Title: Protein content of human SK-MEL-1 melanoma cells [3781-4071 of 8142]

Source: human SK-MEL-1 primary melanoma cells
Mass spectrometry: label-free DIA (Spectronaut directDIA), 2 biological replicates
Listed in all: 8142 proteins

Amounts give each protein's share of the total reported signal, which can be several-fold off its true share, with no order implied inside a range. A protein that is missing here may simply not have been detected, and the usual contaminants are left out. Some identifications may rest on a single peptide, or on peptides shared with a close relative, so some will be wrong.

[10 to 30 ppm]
Gene name	Description
ABRAXAS2	BRISC complex subunit Abraxas 2
ADCY4	Adenylate cyclase type 4
AGO1	Protein argonaute-1
AGO2	Protein argonaute-2
AK4	Adenylate kinase 4, mitochondrial
AKT2	RAC-beta serine/threonine-protein kinase
ALDH3A2	Aldehyde dehydrogenase family 3 member A2
ANGPTL2	Angiopoietin-related protein 2
ANKMY2	Ankyrin repeat and MYND domain-containing protein 2
ARAF	Serine/threonine-protein kinase A-Raf
ARHGAP18	Rho GTPase-activating protein 18
ASCC1	Activating signal cointegrator 1 complex subunit 1
ATG4B	Cysteine protease ATG4B
ATL2	Atlastin-2
AUP1	Lipid droplet-regulating VLDL assembly factor AUP1
AVL9	Late secretory pathway protein AVL9 homolog
B4GALT6	Beta-1,4-galactosyltransferase 6
BCKDK	Branched-chain alpha-ketoacid dehydrogenase kinase
BCR	Breakpoint cluster region protein
BIRC7	Baculoviral IAP repeat-containing protein 7
BLOC1S1	Biogenesis of lysosome-related organelles complex 1 subunit 1
BLOC1S2	Biogenesis of lysosome-related organelles complex 1 subunit 2
BMI1	Polycomb complex protein BMI-1
BNIP1	Vesicle transport protein SEC20
BOD1	Biorientation of chromosomes in cell division protein 1
BORCS5	BLOC-1-related complex subunit 5
C12orf57	Protein C10
C8orf33	UPF0488 protein C8orf33
CAMK4	Calcium/calmodulin-dependent protein kinase type IV
CBX8	Chromobox protein homolog 8
CCDC90B	Coiled-coil domain-containing protein 90B, mitochondrial
CCNH	Cyclin-H
CD58	Lymphocyte function-associated antigen 3
CDC23	Cell division cycle protein 23 homolog
CDC34	Ubiquitin-conjugating enzyme E2 R1
CDK9	Cyclin-dependent kinase 9
CHAF1B	Chromatin assembly factor 1 subunit B
CHCHD5	Coiled-coil-helix-coiled-coil-helix domain-containing protein 5
CHMP3	Charged multivesicular body protein 3
CHTOP	Chromatin target of PRMT1 protein
CLN5	Bis(monoacylglycero)phosphate synthase CLN5
COG1	Conserved oligomeric Golgi complex subunit 1
COG5	Conserved oligomeric Golgi complex subunit 5
COMMD2	COMM domain-containing protein 2
COQ7	NADPH-dependent 3-demethoxyubiquinone 3-hydroxylase, mitochondrial
CORO7	Coronin-7
COX11	Cytochrome c oxidase assembly protein COX11, mitochondrial
CPT2	Carnitine O-palmitoyltransferase 2, mitochondrial
CROCC	Rootletin
CTDP1	RNA polymerase II subunit A C-terminal domain phosphatase
CTSA	Lysosomal protective protein
CTSL	Procathepsin L
DDX20	Probable ATP-dependent RNA helicase DDX20
DDX50	ATP-dependent RNA helicase DDX50
DHX33	ATP-dependent RNA helicase DHX33
DIPK1B	Divergent protein kinase domain 1B
DNLZ	DNL-type zinc finger protein
DPM3	Dolichol-phosphate mannosyltransferase subunit 3
ECHDC3	Enoyl-CoA hydratase domain-containing protein 3, mitochondrial
EED	Polycomb protein EED
EFHD1	EF-hand domain-containing protein D1
EGFR	Epidermal growth factor receptor
EGLN1	Egl nine homolog 1
EHBP1	EH domain-binding protein 1
EI24	Etoposide-induced protein 2.4 homolog
EIF2D	Eukaryotic translation initiation factor 2D
EIPR1	EARP and GARP complex-interacting protein 1
ENPP4	Bis(5'-adenosyl)-triphosphatase ENPP4
ERGIC1	Endoplasmic reticulum-Golgi intermediate compartment protein 1
ERI1	3'-5' exoribonuclease 1
ETFDH	Electron transfer flavoprotein-ubiquinone oxidoreductase, mitochondrial
FAM169A	Soluble lamin-associated protein of 75 kDa
FANCI	Fanconi anemia group I protein
FHIP2A	FHF complex subunit HOOK interacting protein 2A
FHL1	Four and a half LIM domains protein 1
FHL2	Four and a half LIM domains protein 2
FNTA	Protein farnesyltransferase/geranylgeranyltransferase type-1 subunit alpha
FOCAD	Focadhesin
FPGT	Fucose-1-phosphate guanylyltransferase
FXYD3	FXYD domain-containing ion transport regulator 3
GATB	Glutamyl-tRNA(Gln) amidotransferase subunit B, mitochondrial
GDAP1	Ganglioside-induced differentiation-associated protein 1
GDAP2	Ganglioside-induced differentiation-associated protein 2
GDPGP1	GDP-D-glucose phosphorylase 1
GFM2	Ribosome-releasing factor 2, mitochondrial
GGT7	Glutathione hydrolase 7
GJB1	Gap junction beta-1 protein
GLRX5	Glutaredoxin-related protein 5, mitochondrial
GLUD2	Glutamate dehydrogenase 2, mitochondrial
GNAI3	Guanine nucleotide-binding protein G(i) subunit alpha-3
GNE	Bifunctional UDP-N-acetylglucosamine 2-epimerase/N-acetylmannosamine kinase
GOPC	Golgi-associated PDZ and coiled-coil motif-containing protein
GOT1L1	Putative aspartate aminotransferase, cytoplasmic 2
GPATCH4	G patch domain-containing protein 4
GPRC5A	Retinoic acid-induced protein 3
GRB10	Growth factor receptor-bound protein 10
GRK2	Beta-adrenergic receptor kinase 1
GSTZ1	Maleylacetoacetate isomerase
GTF3C2	General transcription factor 3C polypeptide 2
GTPBP10	GTP-binding protein 10
GXYLT1	Glucoside xylosyltransferase 1
HDAC4	Histone deacetylase 4
HDDC3	Guanosine-3',5'-bis(diphosphate) 3'-pyrophosphohydrolase MESH1
HDHD2	Haloacid dehalogenase-like hydrolase domain-containing protein 2
HIF1AN	Hypoxia-inducible factor 1-alpha inhibitor
HIGD2A	HIG1 domain family member 2A, mitochondrial
HLTF	Helicase-like transcription factor
HSPA12A	Heat shock 70 kDa protein 12A
IKBKB	Inhibitor of nuclear factor kappa-B kinase subunit beta
INTS3	Integrator complex subunit 3
IRF2BP1	Interferon regulatory factor 2-binding protein 1
IRF3	Interferon regulatory factor 3
ITM2C	Integral membrane protein 2C
JAM3	Junctional adhesion molecule C
KATNAL1	Katanin p60 ATPase-containing subunit A-like 1
KHNYN	Protein KHNYN
KIF11	Kinesin-like protein KIF11
KIFC1	Kinesin-like protein KIFC1
KNOP1	Lysine-rich nucleolar protein 1
LIG1	DNA ligase 1
LMAN2L	VIP36-like protein
LRCH3	DISP complex protein LRCH3
LRCH4	Leucine-rich repeat and calponin homology domain-containing protein 4
LRRC8C	Volume-regulated anion channel subunit LRRC8C
LRWD1	Leucine-rich repeat and WD repeat-containing protein 1
LYRM2	LYR motif-containing protein 2
LYST	Lysosomal-trafficking regulator
MAP2K3	Dual specificity mitogen-activated protein kinase kinase 3
MAP3K20	Mitogen-activated protein kinase kinase kinase 20
MAP7D2	MAP7 domain-containing protein 2
MARCHF5	E3 ubiquitin-protein ligase MARCHF5
MBD2	Methyl-CpG-binding domain protein 2
MEAK7	MTOR-associated protein MEAK7
MECR	Enoyl-[acyl-carrier-protein] reductase, mitochondrial
MEF2C	Myocyte-specific enhancer factor 2C
METTL1	tRNA (guanine-N(7)-)-methyltransferase
METTL16	RNA N(6)-adenosine-methyltransferase METTL16
METTL2B	tRNA N(3)-cytidine methyltransferase METTL2B
MGME1	Mitochondrial genome maintenance exonuclease 1
MGMT	Methylated-DNA--protein-cysteine methyltransferase
MICOS10	MICOS complex subunit MIC10
MIX23	Protein MIX23
MON1A	Vacuolar fusion protein MON1 homolog A
MORC2	ATPase MORC2
MORF4L2	Mortality factor 4-like protein 2
MPI	Mannose-6-phosphate isomerase
MRPL42	Large ribosomal subunit protein mL42
MRPL57	Large ribosomal subunit protein mL63
MRPS17	Small ribosomal subunit protein uS17m
MSI1	RNA-binding protein Musashi homolog 1
MSTO1	Protein misato homolog 1
MTFR1	Mitochondrial fission regulator 1
NAB2	NGFI-A-binding protein 2
NCOA1	Nuclear receptor coactivator 1
NCOR2	Nuclear receptor corepressor 2
NDUFAF7	Protein arginine methyltransferase NDUFAF7, mitochondrial
NF2	Merlin
NIBAN1	Protein Niban 1
NKRF	NF-kappa-B-repressing factor
NOC3L	Nucleolar complex protein 3 homolog
NOL3	Nucleolar protein 3
NOL7	U3 small nucleolar RNA-associated protein NOL7
NR2C2AP	Nuclear receptor 2C2-associated protein
NUMB	Protein numb homolog
NUSAP1	Nucleolar and spindle-associated protein 1
OGA	Protein O-GlcNAcase
OSBPL10	Oxysterol-binding protein-related protein 10
OSBPL1A	Oxysterol-binding protein-related protein 1
OSGEPL1	tRNA N6-adenosine threonylcarbamoyltransferase, mitochondrial
PAGR1	PAXIP1-associated glutamate-rich protein 1
PAK4	Serine/threonine-protein kinase PAK 4
PALM2AKAP2	PALM2-AKAP2 fusion protein
PARP4	Protein mono-ADP-ribosyltransferase PARP4
PCCB	Propionyl-CoA carboxylase beta chain, mitochondrial
PCIF1	mRNA (2'-O-methyladenosine-N(6)-)-methyltransferase
PCLO	Protein piccolo
PCYOX1	Prenylcysteine oxidase 1
PDCD11	Protein RRP5 homolog
PEX11B	Peroxisomal membrane protein 11B
PFKFB3	6-phosphofructo-2-kinase/fructose-2,6-bisphosphatase 3
PGAP6	Post-GPI attachment to proteins factor 6
PHLDA1	Pleckstrin homology-like domain family A member 1
PI4KA	Phosphatidylinositol 4-kinase alpha
PIGU	GPI-anchor transamidase component PIGU
PIK3AP1	Phosphoinositide 3-kinase adapter protein 1
PIK3C2A	Phosphatidylinositol 4-phosphate 3-kinase C2 domain-containing subunit alpha
PLA2G4A	Cytosolic phospholipase A2
PLCH1	1-phosphatidylinositol 4,5-bisphosphate phosphodiesterase eta-1
PLD3	5'-3' exonuclease PLD3
PLEKHA5	Pleckstrin homology domain-containing family A member 5
POGZ	Pogo transposable element with ZNF domain
POLB	DNA polymerase beta
POLD2	DNA polymerase delta subunit 2
POLD3	DNA polymerase delta subunit 3
POLR2D	DNA-directed RNA polymerase II subunit RPB4
PPIL4	Peptidyl-prolyl cis-trans isomerase-like 4
PPOX	Protoporphyrinogen oxidase
PPT1	Palmitoyl-protein thioesterase 1
PRC1	Protein regulator of cytokinesis 1
PRKCB	Protein kinase C beta type
PTPN12	Tyrosine-protein phosphatase non-receptor type 12
RAB23	Ras-related protein Rab-23
RAB34	Ras-related protein Rab-34
RABEP1	Rab GTPase-binding effector protein 1
RABGEF1	Rab5 GDP/GTP exchange factor
RACGAP1	Rac GTPase-activating protein 1
RBBP9	Serine hydrolase RBBP9
RBM34	RNA-binding protein 34
RBM5	RNA-binding protein 5
RBP7	Retinoid-binding protein 7
RBPMS	RNA-binding protein with multiple splicing
RIOX1	Ribosomal oxygenase 1
RNASEH2B	Ribonuclease H2 subunit B
RNF7	RING-box protein 2
RPP40	Ribonuclease P protein subunit p40
RPRD2	Regulation of nuclear pre-mRNA domain-containing protein 2
RUNX2	Runt-related transcription factor 2
SAMHD1	Deoxynucleoside triphosphate triphosphohydrolase SAMHD1
SEPTIN3	Neuronal-specific septin-3
SF3A2	Splicing factor 3A subunit 2
SGPL1	Sphingosine-1-phosphate lyase 1
SH3TC1	SH3 domain and tetratricopeptide repeat-containing protein 1
SHCBP1	SHC SH2 domain-binding protein 1
SLC11A2	Natural resistance-associated macrophage protein 2
SLC25A15	Mitochondrial ornithine transporter 1
SLC30A1	Proton-coupled zinc antiporter SLC30A1
SLC35B3	Adenosine 3'-phospho 5'-phosphosulfate transporter 2
SLC38A2	Sodium-coupled neutral amino acid symporter 2
SLC45A2	Membrane-associated transporter protein
SLC4A1AP	Kanadaptin
SLC4A7	Sodium bicarbonate cotransporter 3
SLC7A11	Cystine/glutamate transporter
SMAD5	Mothers against decapentaplegic homolog 5
SMARCD3	SWI/SNF-related matrix-associated actin-dependent regulator of chromatin subfamily D member 3
SNF8	Vacuolar-sorting protein SNF8
SNTB2	Beta-2-syntrophin
SPRYD7	SPRY domain-containing protein 7
ST6GALNAC1	Alpha-N-acetylgalactosaminide alpha-2,6-sialyltransferase 1
STK38	Serine/threonine-protein kinase 38
STXBP3	Syntaxin-binding protein 3
TANC1	Protein TANC1
TAX1BP1	Tax1-binding protein 1
TBC1D22A	TBC1 domain family member 22A
TBC1D24	TBC1 domain family member 24
TBCEL	Tubulin-specific chaperone cofactor E-like protein
THG1L	Probable tRNA(His) guanylyltransferase
THNSL1	Threonine synthase-like 1
TLE1	Transducin-like enhancer protein 1
TMEM115	Transmembrane protein 115
TMEM87A	Transmembrane protein 87A
TMF1	TATA element modulatory factor
TMOD2	Tropomodulin-2
TMX2	Thioredoxin-related transmembrane protein 2
TOE1	Target of EGR1 protein 1
TOR1AIP2	Torsin-1A-interacting protein 2
TP53RK	EKC/KEOPS complex subunit TP53RK
TPPP	Tubulin polymerization-promoting protein
TPRKB	EKC/KEOPS complex subunit TPRKB
TRAPPC1	Trafficking protein particle complex subunit 1
TRAPPC5	Trafficking protein particle complex subunit 5
TRAPPC8	Trafficking protein particle complex subunit 8
TRAPPC9	Trafficking protein particle complex subunit 9
TRIAP1	TP53-regulated inhibitor of apoptosis 1
TRIOBP	TRIO and F-actin-binding protein
TRMT1L	tRNA (guanine(27)-N(2))-dimethyltransferase
TRMT5	tRNA (guanine(37)-N(1))-methyltransferase
TSEN34	tRNA-splicing endonuclease subunit Sen34
TSR2	Pre-rRNA-processing protein TSR2 homolog
TUBGCP3	Gamma-tubulin complex component 3
UBAC1	Ubiquitin-associated domain-containing protein 1
UBE2R2	Ubiquitin-conjugating enzyme E2 R2
UEVLD	Ubiquitin-conjugating enzyme E2 variant 3
UNG	Uracil-DNA glycosylase
UQCC5	Ubiquinol-cytochrome c reductase complex assembly factor 5
URM1	Ubiquitin-related modifier 1
USP16	Ubiquitin carboxyl-terminal hydrolase 16
VCPIP1	Deubiquitinating protein VCPIP1
VPS36	Vacuolar protein-sorting-associated protein 36
VTI1A	Vesicle transport through interaction with t-SNAREs homolog 1A
WASHC2C	WASH complex subunit 2C
WASHC5	WASH complex subunit 5
WDR74	WD repeat-containing protein 74
WDR91	WD repeat-containing protein 91
WTAP	Pre-mRNA-splicing regulator WTAP
WWTR1	WW domain-containing transcription regulator protein 1
YIF1A	Protein YIF1A
YIF1B	Protein YIF1B
ZC3H14	Zinc finger CCCH domain-containing protein 14
ZCCHC4	rRNA N(6)-adenosine-methyltransferase ZCCHC4
ZFP91	E3 ubiquitin-protein ligase ZFP91
ZZEF1	Zinc finger ZZ-type and EF-hand domain-containing protein 1